# Ass (Argininosuccinate synthase) in Drosophila melanogaster [O97069]

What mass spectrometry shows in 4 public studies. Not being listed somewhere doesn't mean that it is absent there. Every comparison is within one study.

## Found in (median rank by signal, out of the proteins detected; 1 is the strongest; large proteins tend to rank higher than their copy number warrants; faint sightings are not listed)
* midgut [#1100 of 1900 (2 studies, 990 to 1200)]
* larva [#2200 of 5100 (2 studies, 2100 to 2300)]
* prepupa [#4400 of 6900 (1 study)]